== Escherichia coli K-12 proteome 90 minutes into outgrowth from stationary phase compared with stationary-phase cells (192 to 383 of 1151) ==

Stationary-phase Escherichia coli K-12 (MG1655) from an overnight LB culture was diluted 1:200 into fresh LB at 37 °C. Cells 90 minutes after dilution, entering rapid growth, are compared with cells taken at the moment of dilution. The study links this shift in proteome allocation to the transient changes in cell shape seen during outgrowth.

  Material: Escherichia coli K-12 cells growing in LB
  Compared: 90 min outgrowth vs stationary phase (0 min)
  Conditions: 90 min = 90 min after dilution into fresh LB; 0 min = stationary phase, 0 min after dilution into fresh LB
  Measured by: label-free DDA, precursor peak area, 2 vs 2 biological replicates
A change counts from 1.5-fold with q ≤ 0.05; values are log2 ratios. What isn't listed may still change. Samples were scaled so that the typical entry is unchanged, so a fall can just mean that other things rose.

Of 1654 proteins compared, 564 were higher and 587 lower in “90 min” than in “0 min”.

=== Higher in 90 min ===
Lipoprotein-releasing system transmembrane protein LolC (lolC) [P0ADC3]: +3.1, 2/2 agree, q=0.0002; Fe(3+) dicitrate transport protein FecA (fecA) [P13036]: +3.1, 2/2 agree, q=0.0002; Bifunctional purine biosynthesis protein PurH (purH) [P15639]: +3.1, 2/2 agree, q=0.0002; Small ribosomal subunit protein uS5 (rpsE) [P0A7W1]: +3.1, 2/2 agree, q=0.0002; 6-carboxy-5,6,7,8-tetrahydropterin synthase (queD) [P65870]: +3.1, 2/2 agree, q=0.005; UDP-N-acetyl-D-mannosaminuronic acid transferase (wecG) [P27836]: +3.1, 2/2 agree, q=0.0007; Quinoprotein glucose dehydrogenase (gcd) [P15877]: +3.1, 2/2 agree, q=0.0003; 3,4-dihydroxy-2-butanone 4-phosphate synthase (ribB) [P0A7J0]: +3.1, 2/2 agree, q=0.0002; Small ribosomal subunit protein uS8 (rpsH) [P0A7W7]: +3.1, 2/2 agree, q=0.0002; Cell division protein DedD (dedD) [P09549]: +3.0, 2/2 agree, q=0.0003; Large ribosomal subunit protein uL1 (rplA) [P0A7L0]: +3.0, 2/2 agree, q=0.0002; Ribosomal RNA small subunit methyltransferase A (rsmA) [P06992]: +3.0, 2/2 agree, q=0.0002; HTH-type transcriptional regulator MalT (malT) [P06993]: +3.0, 2/2 agree, q=0.004; Isochorismate synthase EntC (entC) [P0AEJ2]: +3.0, 2/2 agree, q=0.002; Protein translocase subunit SecF (secF) [P0AG93]: +3.0, 2/2 agree, q=0.0002; Flagellar P-ring protein (flgI) [P0A6S3]: +3.0, 2/2 agree, q=0.0004; Spermidine/putrescine import ATP-binding protein PotA (potA) [P69874]: +3.0, 2/2 agree, q=0.0002; Bifunctional protein Aas (aas) [P31119]: +3.0, 2/2 agree, q=0.002.
Ubiquinone biosynthesis accessory factor UbiK (ubiK) [Q46868]: +2.9, 2/2 agree, q=0.05; Der GTPase-activating protein YihI (yihI) [P0A8H6]: +2.9, 2/2 agree, q=0.0007; Outer membrane protein YfaZ (yfaZ) [P76471]: +2.9, 2/2 agree, q=0.003; Transcriptional regulatory protein UhpA (uhpA) [P0AGA6]: +2.9, 2/2 agree, q=0.01; ATP-dependent RNA helicase DbpA (dbpA) [P21693]: +2.9, 2/2 agree, q=0.003; Apolipoprotein N-acyltransferase (lnt) [P23930]: +2.9, 2/2 agree, q=0.003; Type I restriction enzyme EcoKI specificity subunit (hsdS) [P05719]: +2.9, 2/2 agree, q=0.009; Mechanosensitive channel MscK (mscK) [P77338]: +2.8, 2/2 agree, q=0.0004; Ribosomal large subunit pseudouridine synthase B (rluB) [P37765]: +2.8, 2/2 agree, q=0.0002; Phosphoserine phosphatase (serB) [P0AGB0]: +2.8, 2/2 agree, q=0.0007; Small ribosomal subunit protein uS11 (rpsK) [P0A7R9]: +2.8, 2/2 agree, q=0.0002; Adenylosuccinate lyase (purB) [P0AB89]: +2.8, 2/2 agree, q=0.0002; Serine transporter SdaC (sdaC) [P0AAD6]: +2.8, 2/2 agree, q=0.0002; Long-chain fatty acid transport protein (fadL) [P10384]: +2.8, 2/2 agree, q=0.0005; Tol-Pal system protein TolR (tolR) [P0ABV6]: +2.8, 2/2 agree, q=0.001; N-ethylmaleimide reductase (nemA) [P77258]: +2.8, 2/2 agree, q=0.0002; Dihydroorotate dehydrogenase (quinone) (pyrD) [P0A7E1]: +2.8, 2/2 agree, q=0.0005; Iron uptake system component EfeO (efeO) [P0AB24]: +2.8, 2/2 agree, q=0.0002.
Shikimate kinase 1 (aroK) [P0A6D7]: +2.8, 2/2 agree, q=0.0002; Exu regulon transcriptional regulator (exuR) [P0ACL2]: +2.8, 2/2 agree, q=0.0008; UDP-N-acetylglucosamine--N-acetylmuramyl-(pentapeptide) pyrophosphoryl-undecaprenol N-acetylglucosamine transferase (murG) [P17443]: +2.7, 2/2 agree, q=0.0003; Small ribosomal subunit protein uS15 (rpsO) [P0ADZ4]: +2.7, 2/2 agree, q=0.0004; Putative lipopolysaccharide heptosyltransferase 4 (waaU) [P27242]: +2.7, 2/2 agree, q=0.02; Cell division protein FtsN (ftsN) [P29131]: +2.7, 2/2 agree, q=0.002; UDP-N-acetylglucosamine 2-epimerase (wecB) [P27828]: +2.7, 2/2 agree, q=0.0002; Bifunctional aspartokinase/homoserine dehydrogenase 2 (metL) [P00562]: +2.7, 2/2 agree, q=0.0002; Xanthine-guanine phosphoribosyltransferase (gpt) [P0A9M5]: +2.7, 2/2 agree, q=0.0002; Large ribosomal subunit protein bL12 (rplL) [P0A7K2]: +2.7, 2/2 agree, q=0.0003; Stringent starvation protein B (sspB) [P0AFZ3]: +2.7, 2/2 agree, q=0.002; Biopolymer transport protein ExbB (exbB) [P0ABU7]: +2.7, 2/2 agree, q=0.0002; Fumarate and nitrate reduction regulatory protein (fnr) [P0A9E5]: +2.7, 2/2 agree, q=0.0003; Chaperone protein HscA (hscA) [P0A6Z1]: +2.7, 2/2 agree, q=0.0002; Ribosomal RNA large subunit methyltransferase K/L (rlmL) [P75864]: +2.7, 2/2 agree, q=0.0006; Threonylcarbamoyl-AMP synthase (tsaC) [P45748]: +2.7, 2/2 agree, q=0.0004; UPF0313 protein YgiQ (ygiQ) [Q46861]: +2.7, 2/2 agree, q=0.0004; Large ribosomal subunit protein uL29 (rpmC) [P0A7M6]: +2.6, 2/2 agree, q=0.0008.
D-alanyl-D-alanine carboxypeptidase DacB (dacB) [P24228]: +2.6, 2/2 agree, q=0.0006; Cell division activator CedA (cedA) [P0AE60]: +2.6, 2/2 agree, q=0.003; Adenine phosphoribosyltransferase (apt) [P69503]: +2.6, 2/2 agree, q=0.0009; Large ribosomal subunit protein bL34 (rpmH) [P0A7P5]: +2.6, 2/2 agree, q=0.002; 1-deoxy-D-xylulose 5-phosphate reductoisomerase (dxr) [P45568]: +2.6, 2/2 agree, q=0.003; Proline/betaine transporter (proP) [P0C0L7]: +2.6, 2/2 agree, q=0.01; ATP-binding protein Uup (uup) [P43672]: +2.6, 2/2 agree, q=0.0004; Ribosomal RNA large subunit methyltransferase F (rlmF) [P75782]: +2.6, 2/2 agree, q=0.002; Penicillin-binding protein 1A (mrcA) [P02918]: +2.6, 2/2 agree, q=0.0002; Uncharacterized protein YehS (yehS) [P33355]: +2.6, 2/2 agree, q=0.003; Peptidoglycan D,D-transpeptidase MrdA (mrdA) [P0AD65]: +2.6, 2/2 agree, q=0.0004; GTPase Era (era) [P06616]: +2.6, 2/2 agree, q=0.001; HTH-type transcriptional regulator IscR (iscR) [P0AGK8]: +2.6, 2/2 agree, q=0.0009; Transcriptional repressor MprA (mprA) [P0ACR9]: +2.5, 2/2 agree, q=0.0003; Cysteine desulfurase CsdA (csdA) [Q46925]: +2.5, 2/2 agree, q=0.01; 2,4-dienoyl-CoA reductase [(2E)-enoyl-CoA-producing] (fadH) [P42593]: +2.5, 2/2 agree, q=0.0003; Uncharacterized protein YciH (yciH) [P08245]: +2.5, 2/2 agree, q=0.002; Septum site-determining protein MinC (minC) [P18196]: +2.5, 2/2 agree, q=0.0009.
Small ribosomal subunit protein bS20 (rpsT) [P0A7U7]: +2.5, 2/2 agree, q=0.001; Lipophilic envelope-spanning tunnel protein B (letB) [P76272]: +2.5, 2/2 agree, q=0.03; DNA-binding protein StpA (stpA) [P0ACG1]: +2.5, 2/2 agree, q=0.0007; Protein translocase subunit SecD (secD) [P0AG90]: +2.5, 2/2 agree, q=0.0002; Phosphate import ATP-binding protein PstB (pstB) [P0AAH0]: +2.5, 2/2 agree, q=0.002; Putative lipopolysaccharide biosynthesis O-acetyl transferase WbbJ (wbbJ) [P37750]: +2.5, 2/2 agree, q=0.002; Intermembrane phospholipid transport system binding protein MlaD (mlaD) [P64604]: +2.5, 2/2 agree, q=0.0002; Uncharacterized lipoprotein YgeR (ygeR) [Q46798]: +2.4, 2/2 agree, q=0.05; Putative glycosyltransferase WbbK (wbbK) [P37751]: +2.4, 2/2 agree, q=0.001; Large ribosomal subunit protein uL6 (rplF) [P0AG55]: +2.4, 2/2 agree, q=0.0002; Chromosomal replication initiator protein DnaA (dnaA) [P03004]: +2.4, 2/2 agree, q=0.0002; Large ribosomal subunit protein bL17 (rplQ) [P0AG44]: +2.4, 2/2 agree, q=0.0003; UPF0441 protein YgiB (ygiB) [P0ADT2]: +2.4, 2/2 agree, q=0.001; Lipid A 1-diphosphate synthase (lpxT) [P76445]: +2.4, 2/2 agree, q=0.03; UPF0235 protein YggU (yggU) [P52060]: +2.4, 2/2 agree, q=0.002; Ribonuclease HI (rnhA) [P0A7Y4]: +2.4, 2/2 agree, q=0.002; DNA polymerase III subunit alpha (dnaE) [P10443]: +2.4, 2/2 agree, q=0.003; Outer membrane protein TolC (tolC) [P02930]: +2.4, 2/2 agree, q=0.0004.
Nucleoid-associated protein YbaB (ybaB) [P0A8B5]: +2.4, 2/2 agree, q=0.0004; DNA repair protein RadA (radA) [P24554]: +2.4, 2/2 agree, q=0.001; Acyl carrier protein (acpP) [P0A6A8]: +2.4, 2/2 agree, q=0.0005; GTP-binding protein TypA/BipA (typA) [P32132]: +2.4, 2/2 agree, q=0.0002; Uridylate kinase (pyrH) [P0A7E9]: +2.3, 2/2 agree, q=0.0002; Carboxy-S-adenosyl-L-methionine synthase (cmoA) [P76290]: +2.3, 2/2 agree, q=0.0005.

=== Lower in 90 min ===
Uncharacterized protein YecA (yecA) [P0AD05]: -3.1, 2/2 agree, q=0.0005; Chorismate synthase (aroC) [P12008]: -3.1, 2/2 agree, q=0.001; Cytosol aminopeptidase (pepA) [P68767]: -3.1, 2/2 agree, q=0.0003; Citrate synthase (gltA) [P0ABH7]: -3.1, 2/2 agree, q=0.0002; Uncharacterized protein YaiA (yaiA) [P0AAN5]: -3.1, 2/2 agree, q=0.0004; Uncharacterized protein YgaM (ygaM) [P0ADQ7]: -3.1, 2/2 agree, q=0.0002; Tryptophan synthase beta chain (trpB) [P0A879]: -3.0, 2/2 agree, q=0.0002; Aldehyde dehydrogenase B (aldB) [P37685]: -3.0, 2/2 agree, q=0.0002; N-methyl-L-tryptophan oxidase (solA) [P40874]: -3.0, 2/2 agree, q=0.002; Purine nucleoside phosphorylase YfiH (yfiH) [P33644]: -3.0, 2/2 agree, q=0.005; Galactarate dehydratase (L-threo-forming) (garD) [P39829]: -3.0, 2/2 agree, q=0.0006; Peptidyl-prolyl cis-trans isomerase A (ppiA) [P0AFL3]: -3.0, 2/2 agree, q=0.0002; Alpha-galactosidase (melA) [P06720]: -3.0, 2/2 agree, q=0.003; Glyoxalase ElbB (elbB) [P0ABU5]: -3.0, 2/2 agree, q=0.0004; Probable ketoamine kinase YniA (yniA) [P77739]: -3.0, 2/2 agree, q=0.0003; Uncharacterized lipoprotein YbaY (ybaY) [P77717]: -2.9, 2/2 agree, q=0.0002; Outer membrane protein assembly factor BamE (bamE) [P0A937]: -2.9, 2/2 agree, q=0.008; UPF0250 protein YbeD (ybeD) [P0A8J4]: -2.9, 2/2 agree, q=0.002; Multifunctional Ser/Thr-tRNA deacylase ProXp-y (proXp-y) [P64483]: -2.9, 2/2 agree, q=0.001; Autoinducer 2-binding protein LsrB (lsrB) [P76142]: -2.9, 2/2 agree, q=0.0002; Gamma-aminobutyraldehyde dehydrogenase (patD) [P77674]: -2.9, 2/2 agree, q=0.0002; Nucleoside-specific channel-forming protein Tsx (tsx) [P0A927]: -2.9, 2/2 agree, q=0.02; Glucose-1-phosphate adenylyltransferase (glgC) [P0A6V1]: -2.8, 2/2 agree, q=0.0004; Aspartate carbamoyltransferase regulatory chain (pyrI) [P0A7F3]: -2.8, 2/2 agree, q=0.0009.
Succinylornithine transaminase (astC) [P77581]: -2.8, 2/2 agree, q=0.0006; Protein MalY (malY) [P23256]: -2.8, 2/2 agree, q=0.02; Uncharacterized GST-like protein YibF (yibF) [P0ACA1]: -2.8, 2/2 agree, q=0.002; Respiratory nitrate reductase 1 beta chain (narH) [P11349]: -2.8, 2/2 agree, q=0.0002; L(+)-tartrate dehydratase subunit alpha (ttdA) [P05847]: -2.8, 2/2 agree, q=0.0005; Soluble pyridine nucleotide transhydrogenase (sthA) [P27306]: -2.8, 2/2 agree, q=0.0002; Fatty acid oxidation complex subunit alpha (fadB) [P21177]: -2.8, 2/2 agree, q=0.0002; Disulfide-bond oxidoreductase YghU (yghU) [Q46845]: -2.7, 2/2 agree, q=0.0002; Ribosomal large subunit pseudouridine synthase D (rluD) [P33643]: -2.7, 2/2 agree, q=0.0005; Nickel/cobalt homeostasis protein RcnB (rcnB) [P64534]: -2.7, 2/2 agree, q=0.0005; L-arabinose-binding periplasmic protein (araF) [P02924]: -2.7, 2/2 agree, q=0.0002; 2-methylisocitrate lyase (prpB) [P77541]: -2.7, 2/2 agree, q=0.0002; Quercetin 2,3-dioxygenase (yhhW) [P46852]: -2.7, 2/2 agree, q=0.0004; Hypoxanthine phosphoribosyltransferase (hpt) [P0A9M2]: -2.7, 2/2 agree, q=0.0005; Universal stress protein E (uspE) [P0AAC0]: -2.7, 2/2 agree, q=0.0002; HTH-type transcriptional regulator YjdC (yjdC) [P0ACU7]: -2.7, 2/2 agree, q=0.002; Acetyl-coenzyme A synthetase (acs) [P27550]: -2.7, 2/2 agree, q=0.0002; Tryptophanase (tnaA) [P0A853]: -2.7, 2/2 agree, q=0.0002; Cytochrome bd-I ubiquinol oxidase subunit 2 (cydB) [P0ABK2]: -2.7, 2/2 agree, q=0.006; Multidrug resistance protein MdtF (mdtF) [P37637]: -2.6, 2/2 agree, q=0.0009; Probable hydrolase YcaC (ycaC) [P21367]: -2.6, 2/2 agree, q=0.0004; 4-alpha-glucanotransferase (malQ) [P15977]: -2.6, 2/2 agree, q=0.003; Inhibitor of vertebrate lysozyme (ivy) [P0AD59]: -2.6, 2/2 agree, q=0.0003; Anaerobic glycerol-3-phosphate dehydrogenase subunit C (glpC) [P0A996]: -2.6, 2/2 agree, q=0.0003.
Respiratory nitrate reductase 1 alpha chain (narG) [P09152]: -2.6, 2/2 agree, q=0.0002; Phosphoenolpyruvate-dependent phosphotransferase system (ptsP) [P37177]: -2.6, 2/2 agree, q=0.002; Glyoxylate/hydroxypyruvate reductase A (ghrA) [P75913]: -2.5, 2/2 agree, q=0.002; UPF0227 protein YcfP (ycfP) [P0A8E1]: -2.5, 2/2 agree, q=0.0004; Ribosomal RNA large subunit methyltransferase E (rlmE) [P0C0R7]: -2.5, 2/2 agree, q=0.03; D-cysteine desulfhydrase (dcyD) [P76316]: -2.5, 2/2 agree, q=0.001; UPF0325 protein YaeH (yaeH) [P62768]: -2.5, 2/2 agree, q=0.0002; Outer membrane protein Slp (slp) [P37194]: -2.5, 2/2 agree, q=0.0003; Aminomethyltransferase (gcvT) [P27248]: -2.5, 2/2 agree, q=0.0003; Alanine racemase, catabolic (dadX) [P29012]: -2.5, 2/2 agree, q=0.0005; ABC transporter arginine-binding protein 1 (artJ) [P30860]: -2.5, 2/2 agree, q=0.03; Sulfite reductase [NADPH] flavoprotein alpha-component (cysJ) [P38038]: -2.5, 2/2 agree, q=0.001; 2,7-anhydro-N-acetylneuraminate hydratase (nanY) [P39353]: -2.5, 2/2 agree, q=0.005; L-cystine-binding protein TcyJ (tcyJ) [P0AEM9]: -2.5, 2/2 agree, q=0.0002; Peptide methionine sulfoxide reductase MsrB (msrB) [P0A746]: -2.5, 2/2 agree, q=0.01; Anthranilate synthase component 1 (trpE) [P00895]: -2.5, 2/2 agree, q=0.0004; PTS system mannitol-specific EIICBA component (mtlA) [P00550]: -2.5, 2/2 agree, q=0.0002; Molybdenum cofactor biosynthesis protein B (moaB) [P0AEZ9]: -2.5, 2/2 agree, q=0.0002; Universal stress protein A (uspA) [P0AED0]: -2.5, 2/2 agree, q=0.0002; Chemotaxis protein CheA (cheA) [P07363]: -2.5, 2/2 agree, q=0.001; Galactokinase (galK) [P0A6T3]: -2.5, 2/2 agree, q=0.0005; Glycine dehydrogenase (decarboxylating) (gcvP) [P33195]: -2.5, 2/2 agree, q=0.0003; Nicotinate-nucleotide pyrophosphorylase [carboxylating] (nadC) [P30011]: -2.4, 2/2 agree, q=0.006; Uncharacterized lipoprotein YdcL (ydcL) [P64451]: -2.4, 2/2 agree, q=0.0002.
Acylphosphatase (yccX) [P0AB65]: -2.4, 2/2 agree, q=0.0007; Serine/threonine kinase YeaG (yeaG) [P0ACY3]: -2.4, 2/2 agree, q=0.0002; UPF0337 protein YjbJ (yjbJ) [P68206]: -2.4, 2/2 agree, q=0.0007; Molybdopterin synthase catalytic subunit (moaE) [P30749]: -2.4, 2/2 agree, q=0.001; Protein YdeJ (ydeJ) [P31131]: -2.4, 2/2 agree, q=0.01; 2-methylcitrate dehydratase (prpD) [P77243]: -2.4, 2/2 agree, q=0.0004; NADPH-dependent ferric-chelate reductase (yqjH) [Q46871]: -2.4, 2/2 agree, q=0.002; Phosphoenolpyruvate carboxykinase (ATP) (pckA) [P22259]: -2.4, 2/2 agree, q=0.0004; Dipeptide-binding protein (dppA) [P23847]: -2.4, 2/2 agree, q=0.0002; Betaine aldehyde dehydrogenase (betB) [P17445]: -2.4, 2/2 agree, q=0.003; Aerotaxis receptor (aer) [P50466]: -2.4, 2/2 agree, q=0.008; Dye-decolorizing peroxidase YfeX (yfeX) [P76536]: -2.4, 2/2 agree, q=0.0002; Protein/nucleic acid deglycase 2 (yhbO) [P45470]: -2.4, 2/2 agree, q=0.0002; Universal stress protein F (uspF) [P37903]: -2.4, 2/2 agree, q=0.0003; PEP-dependent dihydroxyacetone kinase, dihydroxyacetone-binding subunit DhaK (dhaK) [P76015]: -2.3, 2/2 agree, q=0.0005; 2',3'-cyclic-nucleotide 2'-phosphodiesterase/3'-nucleotidase (cpdB) [P08331]: -2.3, 2/2 agree, q=0.0002; Bifunctional chorismate mutase/prephenate dehydratase (pheA) [P0A9J8]: -2.3, 2/2 agree, q=0.0003; Polyamine aminopropyltransferase (speE) [P09158]: -2.3, 2/2 agree, q=0.02; Iron-sulfur cluster assembly protein SufD (sufD) [P77689]: -2.3, 2/2 agree, q=0.0009; Putative glucose-6-phosphate 1-epimerase (yeaD) [P39173]: -2.3, 2/2 agree, q=0.004; Ribonuclease R (rnr) [P21499]: -2.3, 2/2 agree, q=0.0004; Uncharacterized protein YccU (yccU) [P75874]: -2.3, 2/2 agree, q=0.001; D-amino acid dehydrogenase (dadA) [P0A6J5]: -2.3, 2/2 agree, q=0.0002; L-lactate dehydrogenase (lldD) [P33232]: -2.3, 2/2 agree, q=0.009.